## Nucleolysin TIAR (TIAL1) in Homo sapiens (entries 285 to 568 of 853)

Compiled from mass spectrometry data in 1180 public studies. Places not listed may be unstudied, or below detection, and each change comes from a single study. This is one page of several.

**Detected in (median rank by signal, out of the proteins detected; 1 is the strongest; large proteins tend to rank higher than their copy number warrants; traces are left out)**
  dermal fibroblasts: rank 1500 of 5300 (8 studies, middle half 1500 to 1800)
  HCT-15 cells: rank 1600 of 5900 (2 studies, 1400 to 1900)
  coronary artery endothelial cells: rank 1400 of 4700 (3 studies, 1300 to 1600)
  SK-N-SH cells (Homo sapiens with West Nile virus): rank 1200 of 3200 (1 study)
  HK-2 cells (Homo sapiens with Severe acute respiratory syndrome coronavirus 2): rank 1400 of 4300 (1 study)
  MEL202 R625G-DEG cells: rank 1900 of 7900 (1 study)
  OCI-Ly1 cells: rank 1900 of 7900 (1 study)
  A2780 cells: rank 1700 of 6100 (4 studies, 1300 to 2800)
  AMO-1 cells: rank 1300 of 3900 (2 studies, 1200 to 1500)
  SW48 cells: rank 1200 of 3400 (1 study)
  HFFF-TERT fibroblasts: rank 1800 of 6900 (2 studies, 1300 to 2200)
  SKOV3-IP1 cells: rank 1700 of 6300 (1 study)
  C-33 A cells: rank 780 of 1400 (1 study)
  HFF-1 cells (Homo sapiens with Monkeypox virus): rank 1200 of 3000 (1 study)
  DLD-1 cells: rank 1300 of 3800 (9 studies, middle half 1200 to 1500)
  HFFF-TERT fibroblasts (Homo sapiens with Vaccinia virus): rank 1800 of 6900 (2 studies, 1400 to 2200)
  SNU-C5 cells (Homo sapiens with Escherichia coli): rank 2000 of 9100 (1 study)
  HepG2 cells: rank 1700 of 6000 (20 studies, middle half 1500 to 2100)
  NB1 cells: rank 2000 of 8300 (2 studies, 1500 to 2400)
  A1847 cells: rank 1400 of 4400 (1 study)
  enteroids: rank 1700 of 6300 (1 study)
  exocrine pancreas: rank 1600 of 5800 (2 studies, 960 to 2300)
  ventricular zone: rank 1100 of 2600 (1 study)
  MIA PaCa-2 cells: rank 1600 of 5200 (11 studies, middle half 1100 to 2100)
  bone marrow mesenchymal progenitor cells: rank 1300 of 3500 (1 study)
  SW1990 cells: rank 1800 of 7000 (1 study)
  cholangiocytes: rank 1900 of 7500 (1 study)
  OVSAHO cells: rank 1500 of 5000 (1 study)
  Capan-2 cells: rank 1100 of 2400 (3 studies, 1000 to 1400)
  Huh1 cells: rank 1700 of 5900 (2 studies, 1400 to 1900)
  PC-3 cells: rank 1700 of 6400 (9 studies, middle half 1200 to 2300)
  limbal epithelial stem cells: rank 1400 of 4100 (1 study)
  Huh-7 Lunet cells: rank 1100 of 2700 (1 study)
  pancreatic stellate cells: rank 1400 of 4200 (1 study)
  pluripotent stem cell-derived neurons: rank 1400 of 4100 (1 study)
  peripheral blood leukemia cells: rank 1600 of 5600 (3 studies, 1600 to 2100)
  organotypic epidermis: rank 1800 of 6700 (1 study)
  dentate gyrus: rank 1500 of 4900 (1 study)
  MDA-MB-435 cells: rank 980 of 2000 (1 study)
  SNU-C5 cells: rank 1900 of 8000 (1 study)
  92-1 cells: rank 1200 of 2900 (1 study)
  foreskin fibroblasts: rank 1500 of 4900 (2 studies, 1500 to 1600)
  NB4 cells: rank 1500 of 4900 (2 studies, 1100 to 2000)
  bronchial epithelial cells (Homo sapiens with Severe acute respiratory syndrome coronavirus 2): rank 1600 of 5400 (1 study)
  SK-MEL-28 cells: rank 1800 of 7000 (2 studies, 1500 to 2200)
  A549-ACE2 cells (Homo sapiens with Severe acute respiratory syndrome-related coronavirus): rank 1700 of 5700 (1 study)
  germinal vesicle oocytes: rank 1700 of 6000 (1 study)
  D283 Med cells: rank 2200 of 9600 (1 study)
  cultured cancer cells: rank 2000 of 8300 (1 study)
  T47D cells: rank 1400 of 4300 (8 studies, middle half 1100 to 1800)
  bronchial epithelial cells (Homo sapiens with Severe acute respiratory syndrome-related coronavirus): rank 1600 of 5400 (1 study)
  Burkitt lymphoma tumor: rank 1500 of 4900 (1 study)
  iPS cells: rank 1400 of 3800 (4 studies, 810 to 1900)
  cultured adipocytes: rank 1700 of 6000 (1 study)
  Caki-1 cells: rank 1300 of 3400 (1 study)
  A549 cells (Homo sapiens with Human adenovirus C serotype 5): rank 1700 of 5600 (1 study)
  melanoma: rank 1900 of 7300 (3 studies, 1500 to 3000)
  skin organoid epidermis: rank 1900 of 7100 (1 study)
  differentiated neural progenitor cells: rank 1700 of 5900 (1 study)
  UPMD2 cells: rank 1300 of 3200 (1 study)
  MDA-MB-415 cells: rank 1400 of 4000 (1 study)
  EGI-1 cells: rank 1700 of 5800 (1 study)
  internal thoracic artery endothelial cells: rank 1200 of 3000 (1 study)
  KYSE-270 cells: rank 2000 of 8300 (1 study)
  endothelial colony forming cells: rank 2000 of 8300 (1 study)
  Huh7 cells (Homo sapiens with Dengue virus): rank 960 of 1800 (1 study)
  stratum corneum: rank 1300 of 3500 (1 study)
  A549-ACE2 cells (Homo sapiens with Severe acute respiratory syndrome coronavirus 2): rank 1700 of 5700 (3 studies, 970 to 1700)
  ovarian carcinoma: rank 1500 of 4400 (1 study)
  honeycomb cyst airway: rank 1300 of 3500 (1 study)
  thyroid gland: rank 1400 of 4100 (2 studies, 1000 to 1900)
  SK-N-SH cells: rank 1300 of 3300 (1 study)
  iPSC-derived cortical neurons: rank 1700 of 5500 (2 studies, 1600 to 1700)
  H1975 cells: rank 1200 of 3000 (1 study)
  C1R cells: rank 1100 of 2200 (1 study)
  SK-OV-3 cells: rank 1500 of 4400 (4 studies, 1200 to 2600)
  HCA2 fibroblasts: rank 1000 of 2000 (1 study)
  pericytes: rank 1800 of 6500 (1 study)
  U937 cells: rank 1700 of 5800 (5 studies, 1100 to 2200)
  ACHN cells: rank 1300 of 3400 (1 study)
  SUM159PT cells: rank 1700 of 5600 (5 studies, 380 to 3500)
  amniotic fluid cells: rank 1200 of 2700 (1 study)
  MRC-5 cells (Homo sapiens with Simian adenovirus Y25 with Severe acute respiratory syndrome coronavirus 2): rank 1800 of 5900 (1 study)
  skin fibroblasts: rank 1500 of 4400 (7 studies, 1200 to 2800)
  monocyte-derived mature dendritic cells: rank 1400 of 3900 (1 study)
  HFF-1 cells (Homo sapiens with Human betaherpesvirus 5): rank 1600 of 5100 (1 study)
  SF188 cells: rank 1200 of 2800 (1 study)
  H1944 cells: rank 1200 of 2700 (1 study)
  Huh7 cells (Homo sapiens with Zika virus): rank 980 of 1800 (1 study)
  oral squamous cell carcinoma: rank 1600 of 4600 (1 study)
  SeAx cells: rank 1400 of 3500 (1 study)
  PANC-1 and stellate cell co-culture: rank 1100 of 2200 (1 study)
  AsPC-1 cells: rank 1500 of 4000 (3 studies, 990 to 2700)
  ECRF24 cells: rank 1300 of 3300 (1 study)
  bone marrow mesenchymal stromal cells: rank 1600 of 4800 (2 studies, 1500 to 1700)
  cerebral organoids: rank 1800 of 5700 (8 studies, middle half 1500 to 1900)
  IGROV1 cells: rank 1700 of 5200 (1 study)
  ARPE-19 cells: rank 1900 of 6600 (2 studies, 1600 to 2200)
  ovarian clear cell carcinoma cells: rank 1800 of 6100 (1 study)
  synovial fibroblasts: rank 1800 of 6000 (1 study)
  fibroblasts (Homo sapiens with Human betaherpesvirus 5): rank 2000 of 6900 (1 study)
  myospheres: rank 1200 of 2500 (1 study)
  MRC-5 cells: rank 1800 of 5900 (1 study)
  SU.86.86 cells: rank 2100 of 7900 (1 study)
  lentoid bodies: rank 2200 of 8700 (1 study)
  GAMG cells: rank 2000 of 7000 (2 studies, 1600 to 2400)
  HMEC-1 cells: rank 1400 of 3300 (1 study)
  H1299 cells: rank 1800 of 5900 (2 studies, 940 to 2700)
  NCI-H2030 cells: rank 1900 of 6500 (2 studies, 1600 to 2300)
  aortic endothelial cells: rank 1900 of 6100 (2 studies, 1800 to 1900)
  peripheral blood AML blasts: rank 1800 of 5500 (1 study)
  BJ-5ta cells: rank 1900 of 6400 (1 study)
  NLF cells: rank 1400 of 3600 (1 study)
  iPSC-derived neurons: rank 1900 of 6600 (5 studies, 1200 to 3700)
  tumor pericytes: rank 1800 of 5600 (1 study)
  WM-266-4 cells: rank 1200 of 2500 (1 study)
  neural stem cells: rank 2200 of 8400 (2 studies, 1900 to 2500)
  JJN-3 cells: rank 2200 of 8400 (1 study)
  umbilical cord blood: rank 1100 of 2200 (1 study)
  A549-hACE2 cells (Homo sapiens with Severe acute respiratory syndrome coronavirus 2): rank 2000 of 6700 (1 study)
  A549-ACE2 cells: rank 1800 of 5700 (3 studies, 1000 to 1900)
  Huh7 cells (Homo sapiens with MERS coronavirus): rank 2000 of 6900 (1 study)
  microglia: rank 2100 of 7200 (1 study)
  glioma stem cells: rank 2200 of 8500 (2 studies, 1500 to 3000)
  JSQ-3 cells: rank 1400 of 3300 (1 study)
  craniopharyngioma: rank 1500 of 3600 (1 study)
  HCC1937 cells: rank 1600 of 4100 (1 study)
  786-O cells: rank 1100 of 2200 (1 study)
  A549-hACE2 cells: rank 2000 of 6700 (1 study)
  Huh7 cells (Homo sapiens with Poliovirus): rank 1000 of 1800 (1 study)
  skin-derived mast cells: rank 1600 of 4100 (1 study)
  fibroblasts (Homo sapiens with human cytomegalovirus): rank 2000 of 6600 (1 study)
  UPMM2 cells: rank 1400 of 3000 (1 study)
  iPSC-derived cardiomyocyte differentiation culture: rank 1600 of 4400 (1 study)
  iPSC-derived astrocytes (Homo sapiens with JC polyomavirus): rank 2200 of 7600 (1 study)
  HFFF2 cells: rank 2000 of 6700 (1 study)
  LM2 cells: rank 2100 of 7400 (1 study)
  pancreatic neuroendocrine neoplasm: rank 2100 of 7000 (1 study)
  RD cells: rank 2200 of 7700 (2 studies, 1700 to 2700)
  skin tumor: rank 2000 of 6500 (1 study)
  dental pulp stem cells: rank 1700 of 4400 (1 study)
  intestinal epithelial cell monolayers: rank 1900 of 5500 (1 study)
  A549 cells (Homo sapiens with Severe acute respiratory syndrome coronavirus 2): rank 1600 of 4100 (4 studies, 1500 to 1900)
  liver sinusoidal endothelial cells: rank 2100 of 6800 (1 study)
  Hs 578T cells: rank 1900 of 5600 (2 studies, 810 to 3000)
  SNU-387 cells: rank 2000 of 6300 (2 studies, 1600 to 2400)
  jejunal mucosa: rank 2000 of 6400 (1 study)
  LS174T cells: rank 1700 of 4700 (2 studies, 1400 to 2100)
  Caki-2 cells: rank 1400 of 3300 (1 study)
  monocytes: rank 1400 of 3100 (2 studies, 890 to 1900)
  BE(2)-C cells: rank 1900 of 5400 (2 studies, 1800 to 1900)
  C3A cells: rank 1500 of 3400 (1 study)
  SUIT-2 cells: rank 1200 of 2300 (2 studies)
  BPH1 cells: rank 1000 of 1600 (1 study)
  adrenal gland: rank 2100 of 6900 (2 studies, 1000 to 3200)
  GP2d cells: rank 2000 of 6200 (1 study)
  intestine: rank 1300 of 2600 (1 study)
  pleura: rank 1900 of 5500 (1 study)
  A673 cells: rank 2000 of 5900 (2 studies, 1700 to 2300)
  CaOV3 cells: rank 1800 of 5000 (1 study)
  LP-1 cells: rank 2300 of 8100 (1 study)
  MCF7 and T47D cells: rank 2200 of 7400 (1 study)
  gingival fibroblasts (Homo sapiens with Human alphaherpesvirus 1): rank 1800 of 5200 (1 study)
  meibomian gland carcinoma cells: rank 1600 of 3800 (1 study)
  OPM-2 cells: rank 2300 of 8100 (1 study)
  Calu-3 cells (Homo sapiens with Severe acute respiratory syndrome coronavirus 2): rank 2200 of 7400 (4 studies, 1400 to 2900)
  OE19 cells: rank 1500 of 3200 (1 study)
  RPTEC/TERT1 cells: rank 1500 of 3300 (2 studies, 1100 to 1900)
  leukemic stem/progenitor cells: rank 2300 of 7800 (1 study)
  MKN cells: rank 1200 of 2200 (1 study)
  intrahepatic cholangiocarcinoma cell lines: rank 1300 of 2700 (1 study)
  aortic smooth muscle cells: rank 1900 of 5300 (1 study)
  pancreatic duct-like organoids: rank 1900 of 5200 (2 studies, 1600 to 2200)
  HPAC cells: rank 1300 of 2400 (3 studies, 1100 to 2000)
  esophagus: rank 2000 of 5800 (3 studies, 790 to 2700)
  pelvis bone marrow: rank 2000 of 5500 (1 study)
  SaOS-2 cells: rank 1900 of 5400 (2 studies, 730 to 3100)
  HepAD38 cells: rank 1800 of 4400 (1 study)
  CFPAC-1 cells: rank 1200 of 2100 (1 study)
  iPSC-derived neuronal cells: rank 2300 of 7600 (1 study)
  dermal microvascular endothelial cells: rank 2200 of 6700 (2 studies, 2000 to 2300)
  Hs 766T cells: rank 1300 of 2400 (2 studies, 1200 to 1400)
  midbrain organoids: rank 1800 of 4400 (2 studies, 1300 to 2200)
  HPDE cells: rank 1300 of 2500 (1 study)
  OVCAR-8 cells: rank 2100 of 6300 (2 studies, 1500 to 2800)
  1BR3-hTERT cells: rank 2300 of 7400 (1 study)
  SW1463 cells: rank 2500 of 8600 (1 study)
  QBI-293 cells: rank 2200 of 7000 (1 study)
  myotubes: rank 1600 of 3700 (2 studies, 1600 to 1700)
  prefrontal cortex: rank 2500 of 8500 (1 study)
  NBL-S cells: rank 1700 of 3900 (1 study)
  regulatory T cells: rank 1500 of 3100 (1 study)
  iPSC-derived macrophages: rank 2000 of 5300 (3 studies, 1200 to 2100)
  primary hepatocytes: rank 2000 of 5400 (2 studies, 1600 to 2300)
  Flp-In 293 cells: rank 2400 of 7700 (1 study)
  mobilized peripheral blood CD34+ cells: rank 2500 of 8300 (1 study)
  EBC-1 cells: rank 1900 of 5000 (2 studies, 1900 to 2000)
  NCI-H1568 cells: rank 2300 of 7200 (1 study)
  pancreatic cancer cell lines: rank 1600 of 3500 (1 study)
  UPMM3 cells: rank 1500 of 3200 (1 study)
  head and neck squamous cell carcinoma tumor: rank 2600 of 9200 (1 study)
  alveolar type 2 epithelial cells: rank 1400 of 2600 (1 study)
  TIG-3 cells: rank 2200 of 6700 (1 study)
  ascending colon: rank 1300 of 2300 (1 study)
  pericytes (Homo sapiens with Human immunodeficiency virus 1 with Severe acute respiratory syndrome coronavirus 2): rank 2200 of 6500 (1 study)
  THP-1 cells (Homo sapiens with Mycobacterium marinum): rank 1500 of 3100 (1 study)
  epithelium overlying fibroblastic foci: rank 1400 of 2500 (1 study)
  Mast97 cells: rank 2600 of 8700 (1 study)
  H1688 cells: rank 1300 of 2200 (1 study)
  MAST109 cells: rank 2600 of 8700 (1 study)
  choroid plexus organoids: rank 2200 of 6300 (1 study)
  nasal epithelium ALI culture: rank 1800 of 4300 (1 study)
  nasal epithelium ALI culture (Homo sapiens with Severe acute respiratory syndrome coronavirus 2): rank 1800 of 4300 (1 study)
  MDA-MB-468 cells: rank 2100 of 5600 (5 studies, 1500 to 3200)
  lymphoblastoid cells: rank 1700 of 3600 (2 studies, 1100 to 2200)
  pericytes (Homo sapiens with Severe acute respiratory syndrome coronavirus 2): rank 2200 of 6500 (1 study)
  cancer-associated fibroblasts: rank 2300 of 6700 (2 studies, 1400 to 3100)
  urothelial tumor cells: rank 1700 of 3700 (1 study)
  UMRC-2 cells: rank 1400 of 2400 (1 study)
  glioblastoma cells: rank 2200 of 6400 (5 studies, 1100 to 4000)
  granulosa cells: rank 1700 of 4000 (4 studies, 1400 to 2100)
  prostate cancer organoids: rank 2300 of 7100 (1 study)
  SQ20B cells: rank 1600 of 3200 (1 study)
  HBLAK cells: rank 1400 of 2400 (1 study)
  vertebra bone marrow: rank 2000 of 5400 (1 study)
  iPSC-derived astrocytes: rank 2300 of 6800 (4 studies, 1700 to 3000)
  RERF-LC-KJ cells: rank 1600 of 3300 (1 study)
  TEX cells: rank 2300 of 6800 (1 study)
  CHLA-266 cells: rank 1500 of 2700 (1 study)
  HCCLM3 cells: rank 2100 of 5800 (1 study)
  peripheral blood mononuclear cells: rank 2100 of 5900 (5 studies, 980 to 2700)
  pancreatic tumor: rank 2500 of 8200 (2 studies, 2100 to 3000)
  Purkinje cells: rank 1600 of 3400 (1 study)
  monocyte-derived mature dendritic cells (Homo sapiens with Human alphaherpesvirus 2): rank 1700 of 3900 (1 study)
  telencephalic organoids: rank 2100 of 5900 (1 study)
  heart: rank 1700 of 3500 (2 studies, 1400 to 1900)
  SW1710 cells: rank 1400 of 2500 (1 study)
  hTERT-BJ-5ta fibroblasts: rank 1400 of 2300 (1 study)
  cytotrophoblast progenitor cells: rank 1500 of 2900 (1 study)
  COR-L24 cells: rank 2600 of 8500 (1 study)
  monocyte-derived macrophages: rank 2100 of 5800 (5 studies, 1800 to 3100)
  vertebra: rank 2100 of 5700 (1 study)
  MOLT-4 cells: rank 2100 of 5600 (2 studies, 1500 to 2700)
  pancreatic β-like cell spheroids: rank 1400 of 2400 (1 study)
  SU-DIPGXIII cells: rank 1500 of 2600 (1 study)
  circulating osteoprogenitor cells: rank 1500 of 2900 (1 study)
  NCI-H292 cells: rank 1300 of 2000 (1 study)
  gastric cancer cell lines: rank 2500 of 7500 (1 study)
  AML blasts: rank 2000 of 5000 (1 study)
  bronchial epithelial cells: rank 1900 of 4600 (2 studies, 1600 to 2300)
  KURAMOCHI cells: rank 2100 of 5100 (1 study)
  QH cells: rank 1700 of 3500 (1 study)
  bladder cancer cell lines: rank 2000 of 4900 (1 study)
  BT-474 cells: rank 2200 of 5800 (4 studies, 610 to 3400)
  astrocytes: rank 2000 of 4800 (2 studies, 1800 to 2200)
  H226 cells: rank 1600 of 3100 (1 study)
  intermediate monocytes: rank 1900 of 4100 (1 study)
  hepatic stellate cells: rank 2300 of 6400 (1 study)
  endothelial cells: rank 1900 of 4300 (1 study)
  jejunal enterocytes: rank 2300 of 6200 (1 study)
  rectal cancer: rank 1900 of 4000 (1 study)
  cardiac fibroblasts: rank 1700 of 3200 (2 studies, 1400 to 1900)
  Calu-3 cells: rank 2500 of 7400 (2 studies, 2100 to 3000)
  SK-BR-3 cells: rank 2200 of 5600 (3 studies, 1400 to 3200)
  pheochromocytoma cells: rank 1800 of 3600 (1 study)
  hippocampal graft (Homo sapiens with Mus musculus): rank 2600 of 7600 (1 study)
  medulloblastoma: rank 2600 of 7700 (2 studies, 1700 to 3600)
  colon: rank 2000 of 4400 (6 studies, 960 to 2900)
  CHME3 cells: rank 1800 of 3800 (1 study)
  epidermal keratinocytes: rank 1700 of 3400 (2 studies, 1200 to 2300)
  conventional CD4+ T cells: rank 1600 of 3000 (1 study)
  NCI-H838 cells: rank 1700 of 3100 (1 study)
  iPSC-derived midbrain dopaminergic neurons: rank 2500 of 6800 (2 studies, 2200 to 2800)
  esophageal epithelium: rank 1500 of 2500 (1 study)
  pelvis: rank 2200 of 5400 (1 study)
  coronary artery smooth muscle cells: rank 1800 of 3600 (2 studies, 1600 to 2100)
  cerebellum: rank 1900 of 3700 (4 studies, 1800 to 2000)
  THP-1 macrophages (Homo sapiens with Vaccinia virus): rank 2600 of 7200 (1 study)
  monocyte-derived mature dendritic cells (Homo sapiens with Human alphaherpesvirus 1): rank 1900 of 3900 (1 study)
  OCI-AML2 cells: rank 2200 of 5200 (2 studies, 1400 to 3100)
  substantia nigra: rank 2200 of 5000 (2 studies, 2100 to 2300)
  KM12L4a cells: rank 2300 of 5600 (1 study)
  Hep3B2.1-7 cells: rank 2500 of 6600 (1 study)
  Tig120 fibroblasts: rank 1800 of 3500 (1 study)